Caenorhabditis elegans kat-1 Acetyl-CoA acetyltransferase homolog, mitochondrial

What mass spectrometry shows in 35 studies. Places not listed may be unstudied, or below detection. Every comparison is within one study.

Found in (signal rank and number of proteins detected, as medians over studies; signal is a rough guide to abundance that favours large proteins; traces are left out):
- whole animal  #170 of 4700 (4 studies, 87 to 210)
- intestine  #160 of 2100 (1 study)
- whole body  #260 of 4700 (11 studies, middle half 170 to 320)
- whole organism  #240 of 3800 (7 studies, 110 to 660)
- gravid adult  #240 of 3400 (1 study)
- larva  #300 of 3300 (1 study)
- dauer larva  #290 of 3100 (1 study)
- young adult  #290 of 3000 (4 studies, 240 to 480)
- L4 larva  #350 of 3800 (2 studies, 240 to 470)
- gonad  #290 of 2500 (1 study)
- whole body (Caenorhabditis elegans with Salmonella enterica)  #110 of 320 (1 study)
- adult worm  #300 of 2100 (1 study)
- whole worm  #280 of 1400 (1 study)
- embryo  #620 of 1900 (1 study)

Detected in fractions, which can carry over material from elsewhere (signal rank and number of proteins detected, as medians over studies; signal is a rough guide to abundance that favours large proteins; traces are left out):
- whole-animal lysate, insoluble fraction  #99 of 2700 (1 study)
- whole-animal lysate, soluble fraction  #120 of 4000 (1 study)
- whole animal, insoluble fraction  #130 of 3900 (1 study)
- whole animal, polysomes  #340 of 2900 (1 study)
- L4 larva, mitochondria  #670 of 5900 (1 study)

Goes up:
- whole adult C. elegans worms; daf-2(e1370) vs wild type, both at day 15 of adulthood: 1.6-fold (n=4)

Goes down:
- single whole adult Caenorhabditis elegans worms; adult day 10 vs adult day 5: 1.6-fold (n=10)
- insoluble protein aggregates from Caenorhabditis elegans; day 6 vs day 0, wild type: 3.8-fold (n=3)
- whole adult C. elegans worms; day 5 vs day 1 of adulthood, wild type: 1.8-fold (n=4)
- whole adult C. elegans worms; day 15 vs day 1 of adulthood, wild type: 3.5-fold (n=4)
- whole wild-type Caenorhabditis elegans worms grown on E. coli; metformin (100 mM) vs untreated, in wild-type worms: 1.7-fold (n=3)

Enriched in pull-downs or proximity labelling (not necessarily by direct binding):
- anti-PID-1 immunoprecipitations from nongravid adult Caenorhabditis elegans extracts; PID-1 immunoprecipitation from wild type vs from pid-1 mutant: 2.1-fold (n=4)
- immunoprecipitates from wild-type Caenorhabditis elegans at day 5 of adulthood; anti-Lys48-linked polyubiquitin IP vs anti-FLAG control IP: quantified only in K48 polyUb IP (n=3)
- GFP-Trap pull-downs from Caenorhabditis elegans; GCN-1 pull-down vs N2 control: 3.1-fold (n=3)

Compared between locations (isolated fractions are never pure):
- Caenorhabditis elegans; gonad vs intestine, single-worm tissue: 2.8-fold lower (n=6)
- Caenorhabditis elegans; gonad vs intestine, tissue pooled from five worms: 2.7-fold lower (n=4)
- Caenorhabditis elegans; gonad vs intestine: 5.3-fold lower (n=3)